Title: CWC27 (PPIase cyclophilin-type domain-containing protein) in Gallus gallus

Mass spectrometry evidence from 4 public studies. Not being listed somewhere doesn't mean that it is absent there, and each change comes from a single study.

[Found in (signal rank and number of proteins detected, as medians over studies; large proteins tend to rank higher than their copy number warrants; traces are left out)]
midbrain: no. 1700 of 5800 (1 study)
DT40 cells: no. 2100 of 6100 (1 study)
chondrogenic micromass culture: no. 3200 of 5900 (1 study)
bursa of Fabricius (Gallus gallus with Reticuloendotheliosis virus): no. 3500 of 5600 (1 study)

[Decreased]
day 15 vs day 1 of chondrogenic culture, in chondrogenic micromass cultures from chicken embryonic limb bud chondroprogenitor cells: 1.6x (n=3)